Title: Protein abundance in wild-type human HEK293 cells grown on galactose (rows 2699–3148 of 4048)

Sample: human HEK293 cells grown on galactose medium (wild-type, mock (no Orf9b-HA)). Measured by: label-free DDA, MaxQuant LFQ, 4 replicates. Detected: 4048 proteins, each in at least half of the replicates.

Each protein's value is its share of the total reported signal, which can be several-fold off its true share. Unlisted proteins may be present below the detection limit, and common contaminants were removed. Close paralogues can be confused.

symbol,accession,amount (ppm)
SLC35B2,Q8TB61,50
GABARAPL2,P60520,50
TFDP1,Q14186,50
PSMD9,O00233,50
DDX55,Q8NHQ9,50
NCAPD2,Q15021,50
RARS2,Q5T160,50
NDUFAF1,Q9Y375,50
GFPT1,Q06210,50
SLC33A1,O00400,50
ENO2,P09104,50
PDLIM5,Q96HC4,50
ITGA2,P17301,50
TXLNG,Q9NUQ3,49
CLCN7,P51798,49
TMEM256,Q8N2U0,49
CA2,P00918,49
NCAPD3,P42695,49
PDIA5,Q14554,49
CUL2,Q13617,49
TOR1A,O14656,49
WLS,Q5T9L3,49
MIA2,Q96PC5,49
NOL8,Q76FK4,49
MRPS18C,Q9Y3D5,49
QRSL1,Q9H0R6,49
MAU2,Q9Y6X3,49
PSMG1,O95456,49
ATOX1,O00244,49
TXNL4A,P83876,49
HCCS,P53701,49
EIF2B2,P49770,49
NSUN5,Q96P11,49
SHPRH,Q149N8,49
MXRA7,P84157,49
PUM1,Q14671,49
L2HGDH,Q9H9P8,49
ME1,P48163,49
OSBP,P22059,49
ZNF428,Q96B54,49
CKS2,P33552,49
TMEM209,Q96SK2,49
BIRC5,O15392,49
ANO10,Q9NW15,49
TRMU,O75648,49
AKAP1,Q92667,49
VIRMA,Q69YN4,49
PLBD2,Q8NHP8,48
GNA13,Q14344,48
ZNF280C,Q8ND82,48
VTI1A,Q96AJ9,48
TP53BP1,Q12888,48
NBN,O60934,48
HSPB1,P04792,48
SKI,P12755,48
LANCL1,O43813,48
HS2ST1,Q7LGA3,48
FOXK1,P85037,48
MCMBP,Q9BTE3,48
USF2,Q15853,48
OS9,Q13438,48
ZC3H13,Q5T200,48
NOP9,Q86U38,48
MACF1,Q9UPN3,48
SRFBP1,Q8NEF9,48
SEC23IP,Q9Y6Y8,48
COQ5,Q5HYK3,48
CASP3,P42574,48
PBDC1,Q9BVG4,48
FERMT2,Q96AC1,48
EIF2B1,Q14232,48
SH3BGRL3,Q9H299,48
HSPA14,Q0VDF9,48
CHDH,Q8NE62,48
TMEM9,Q9P0T7,48
CAPN2,P17655,47
UFD1,Q92890,47
ZMYM4,Q5VZL5,47
ERCC2,P18074,47
B3GAT3,O94766,47
UBE2A,P49459,47
SRSF12,Q8WXF0,47
ZNF146,Q15072,47
APEH,P13798,47
PPP1R7,Q15435,47
KIF2A,O00139,47
ZNF711,Q9Y462,47
KIF4A/KIF4B,O95239,47
FOXC1/FOXC2,Q12948,47
COQ6,Q9Y2Z9,47
ZIC2,O95409,47
PPWD1,Q96BP3,47
PCF11,O94913,47
ECPAS,Q5VYK3,47
HSCB,Q8IWL3,47
CHCHD7,Q9BUK0,47
RBM19,Q9Y4C8,47
DAG1,Q14118,47
MBD1,Q9UIS9,47
WDR26,Q9H7D7,46
SELENOI,Q9C0D9,46
FCF1,Q9Y324,46
GCAT,O75600,46
C19orf25,Q9UFG5,46
YIPF4,Q9BSR8,46
CANT1,Q8WVQ1,46
DNAJC2,Q99543,46
RHOT1,Q8IXI2,46
C19orf47,Q8N9M1,46
NARS2,Q96I59,46
SEL1L,Q9UBV2,46
STAM,Q92783,46
EXTL3,O43909,46
ZMYM2,Q9UBW7,46
NT5C2,P49902,46
NUP42,O15504,46
FSAF1,Q8NDD1,46
ASF1A,Q9Y294,46
PLPP6,Q8IY26,45
NEDD8,Q15843,45
CAMK2D,Q13557,45
EP400,Q96L91,45
TAP2,Q03519,45
ACSF2,Q96CM8,45
UBA3,Q8TBC4,45
NKX2-1/NKX2-4/NKX2-5,P43699,45
TNPO2,O14787,45
PPOX,P50336,45
IFT25,Q9Y547,45
COPS8,Q99627,45
PLOD2,O00469,45
RALB,P11234,45
FAM50A,Q14320,45
LCLAT1,Q6UWP7,45
ELP1,O95163,45
DNAJB12,Q9NXW2,45
IGF2R,P11717,45
SNX5,Q9Y5X3,45
SAMD4B,Q5PRF9,45
ZCCHC8,Q6NZY4,45
ATF7,P17544,44
SAMHD1,Q9Y3Z3,44
PBK,Q96KB5,44
TRUB1,Q8WWH5,44
SLX9,Q9NSI2,44
LASP1,Q14847,44
GPX8,Q8TED1,44
UFSP2,Q9NUQ7,44
NOM1,Q5C9Z4,44
NUSAP1,Q9BXS6,44
GNAQ,P50148,44
COTL1,Q14019,44
GFM2,Q969S9,44
COA1,Q9GZY4,44
TRNT1,Q96Q11,44
RAB2B,Q8WUD1,44
BAK1,Q16611,44
AGTRAP,Q6RW13,44
C5orf24,Q7Z6I8,44
PPT2,Q9UMR5,44
LYN,P07948,44
PDF,Q9HBH1,44
NKAP,Q8N5F7,44
PAXIP1,Q6ZW49,44
WRNIP1,Q96S55,44
EMC4,Q5J8M3,44
CHD1,O14646,44
MRPL35,Q9NZE8,44
NCAPG,Q9BPX3,44
TMEM192,Q8IY95,44
SLC27A4,Q6P1M0,44
BAG3,O95817,44
LAMB1,P07942,44
DYNC1LI2,O43237,44
TIMM10B,Q9Y5J6,44
SEPHS1,P49903,44
GEMIN5,Q8TEQ6,44
COL14A1,Q05707,44
GOLGA2,Q08379,43
NCAPH,Q15003,43
CDC42BPB,Q9Y5S2,43
MBOAT7,Q96N66,43
BCKDK,O14874,43
SEPTIN6,Q14141,43
CDK2,P24941,43
WAPL,Q7Z5K2,43
ARHGEF2,Q92974,43
NFYC,Q13952,43
TNFRSF10B,O14763,43
ACOT8,O14734,43
NFYA,P23511,43
PEA15,Q15121,43
ARFGAP1,Q8N6T3,43
MTHFR,P42898,43
CNN2,Q99439,43
GBF1,Q92538,43
TEFM,Q96QE5,43
NISCH,Q9Y2I1,43
RPS6KA3,P51812,43
MCAM,P43121,43
ZNF740,Q8NDX6,43
MOB4,Q9Y3A3,43
PEF1,Q9UBV8,43
PAK4,O96013,43
POM121,Q96HA1,43
NTMT1,Q9BV86,43
RHEB,Q15382,42
GRPEL2,Q8TAA5,42
PHF10,Q8WUB8,42
PDCL3,Q9H2J4,42
MPG,P29372,42
PKN2,Q16513,42
TOPBP1,Q92547,42
PPID,Q08752,42
PGP,A6NDG6,42
EMC10,Q5UCC4,42
AHNAK,Q09666,42
LNPEP,Q9UIQ6,42
BAIAP2L1,Q9UHR4,42
MARCHF5,Q9NX47,42
GSTM3,P21266,42
ADGRE5,P48960,42
PRKAB1,Q9Y478,42
PKP2,Q99959,42
ANKFY1,Q9P2R3,42
PYM1,Q9BRP8,42
SNX1,Q13596,42
DDX49,Q9Y6V7,42
UBR4,Q5T4S7,42
ILKAP,Q9H0C8,42
PAPOLA,P51003,42
KIF11,P52732,42
ZNF592,Q92610,42
DPF2,Q92785,42
UNG,P13051,42
TXLNA,P40222,42
HGS,O14964,42
CHMP5,Q9NZZ3,42
AK6,Q9Y3D8,42
DHX8,Q14562,41
EPN1,Q9Y6I3,41
RPP40,O75818,41
COASY,Q13057,41
SLC25A17,O43808,41
POP7,O75817,41
EIF2A,Q9BY44,41
LARP4B,Q92615,41
MTX3,Q5HYI7,41
GEMIN4,P57678,41
KIF20B,Q96Q89,41
PPP6C,O00743,41
ERO1B,Q86YB8,41
CWF19L1,Q69YN2,41
THUMPD1,Q9NXG2,41
LARP7,Q4G0J3,41
CIAO1,O76071,41
MRI1,Q9BV20,41
BRCA1,P38398,41
COG6,Q9Y2V7,41
SLC25A21,Q9BQT8,41
LGALS3,P17931,41
VPS72,Q15906,41
UNC45A,Q9H3U1,41
NIT2,Q9NQR4,41
GON7,Q9BXV9,41
SFSWAP,Q12872,41
TMUB1,Q9BVT8,41
TRAM1,Q15629,41
MRFAP1,Q9Y605,41
BAZ2A,Q9UIF9,41
CDC40,O60508,41
ERAP1,Q9NZ08,41
MRGBP,Q9NV56,41
FADS1,O60427,40
DDI2,Q5TDH0,40
BID,P55957,40
POLD2,P49005,40
YEATS4,O95619,40
HOXA13,P31271,40
CNOT2,Q9NZN8,40
CENPF,P49454,40
TFCP2,Q12800,40
TIMM21,Q9BVV7,40
MLF2,Q15773,40
MAP2K1,Q02750,40
GTPBP1,O00178,40
PCCA,P05165,40
ZNF512B,Q96KM6,40
TMF1,P82094,40
SLC1A3,P43003,40
FAM98A,Q8NCA5,40
MGAT2,Q10469,40
BRD8,Q9H0E9,40
ALG2,Q9H553,40
PTDSS2,Q9BVG9,40
ACBD5,Q5T8D3,40
CDC42EP1,Q00587,40
HEBP1,Q9NRV9,40
NUBP1,P53384,40
TXNDC16,Q9P2K2,40
DGKE,P52429,40
BCAP29,Q9UHQ4,40
POLB,P06746,40
COMMD8,Q9NX08,40
TCF25,Q9BQ70,39
APP,P05067,39
YIF1B,Q5BJH7,39
GDAP1,Q8TB36,39
UGP2,Q16851,39
ERGIC1,Q969X5,39
SURF1,Q15526,39
CSNK1E,P49674,39
SLMAP,Q14BN4,39
CRK,P46108,39
ABAT,P80404,39
CBLL1,Q75N03,39
BRD1,O95696,39
EPDR1,Q9UM22,39
IPO9,Q96P70,39
PLPBP,O94903,39
ARPP19,P56211,39
DACH1,Q9UI36,39
MTIF2,P46199,39
WARS2,Q9UGM6,39
YKT6,O15498,39
SRBD1,Q8N5C6,39
DYNLT1,P63172,39
SLC25A19,Q9HC21,39
PURB,Q96QR8,39
C1orf122,Q6ZSJ8,39
CFAP20,Q9Y6A4,39
SSU72,Q9NP77,39
RNF5,Q99942,39
ALDH16A1,Q8IZ83,39
GPHN,Q9NQX3,39
SLC30A9,Q6PML9,39
RPRD1A,Q96P16,39
TTC13,Q8NBP0,39
CCDC6,Q16204,39
METTL17,Q9H7H0,38
TRIM24,O15164,38
ACO1,P21399,38
SEC16A,O15027,38
MCM3AP,O60318,38
RAB13,P51153,38
ITPR1,Q14643,38
NIF3L1,Q9GZT8,38
KIF20A,O95235,38
GFER,P55789,38
DTD1,Q8TEA8,38
ATP6V1D,Q9Y5K8,38
CDK12,Q9NYV4,38
RETSAT,Q6NUM9,38
CDC23,Q9UJX2,38
TMT1A,Q9H8H3,38
ARHGAP1,Q07960,38
SDE2,Q6IQ49,38
KPNA1,P52294,38
PLIN3,O60664,38
TMEM30A,Q9NV96,38
NAT14,Q8WUY8,38
FKBP9,O95302,38
ARMC10,Q8N2F6,38
ARF6,P62330,38
STRN4,Q9NRL3,38
KIFC1,Q9BW19,38
USP24,Q9UPU5,38
DNAJC1,Q96KC8,38
PAWR,Q96IZ0,38
MTOR,P42345,38
YIPF3,Q9GZM5,38
QTRT1,Q9BXR0,38
LRRFIP1,Q32MZ4,38
LYPLA2,O95372,38
RAB23,Q9ULC3,38
CHMP1A,Q9HD42,38
EXD2,Q9NVH0,38
ENOPH1,Q9UHY7,37
EIF2B5,Q13144,37
DLG1,Q12959,37
SCYL2,Q6P3W7,37
YTHDF3,Q7Z739,37
DTNB/DTNA,O60941,37
RSRC1,Q96IZ7,37
RTCA,O00442,37
ATP11C,Q8NB49,37
MPP7,Q5T2T1,37
RABL6,Q3YEC7,37
PCYOX1L,Q8NBM8,37
PDK1,Q15118,37
TIPRL,O75663,37
PCCB,P05166,37
PPME1,Q9Y570,37
SDHAF2,Q9NX18,37
TPP1,O14773,37
SPTLC2,O15270,37
AGPAT1,Q99943,37
MRPS21,P82921,37
SLC44A1,Q8WWI5,37
PRKAR2B,P31323,37
OCRL,Q01968,37
EIF2B4,Q9UI10,37
ECE1,P42892,37
ZNF384,Q8TF68,37
EML4,Q9HC35,37
TMEM87A,Q8NBN3,37
UGDH,O60701,37
SPIN1,Q9Y657,36
RING1,Q06587,36
PLK1,P53350,36
LENG8,Q96PV6,36
ETHE1,O95571,36
OVCA2,Q8WZ82,36
KDM3B,Q7LBC6,36
MED29,Q9NX70,36
PANK4,Q9NVE7,36
MFN1,Q8IWA4,36
CDK11B/CDK11A,P21127,36
MARK2,Q7KZI7,36
CBX8,Q9HC52,36
APOBEC3C,Q9NRW3,36
AUH,Q13825,36
PREPL,Q4J6C6,36
CLUH,O75153,36
HSDL1,Q3SXM5,36
POP4,O95707,36
STIM1,Q13586,36
RRM2,P31350,36
ZYX,Q15942,36
STX17,P56962,36
ZNF24,P17028,36
CDC16,Q13042,36
SHKBP1,Q8TBC3,36
COQ3,Q9NZJ6,36
SGSH,P51688,36
ABCC1,P33527,36
SH3GLB1,Q9Y371,36
MAD1L1,Q9Y6D9,36
PTGFRN,Q9P2B2,36
AP3S1,Q92572,36
PTBP2,Q9UKA9,36
ARRB2,P32121,35
ARMC6,Q6NXE6,35
SLC30A6,Q6NXT4,35
MYO19,Q96H55,35
ZC3H4,Q9UPT8,35
NDUFC1,O43677,35
CBR3,O75828,35
COG5,Q9UP83,35
HOXA10,P31260,35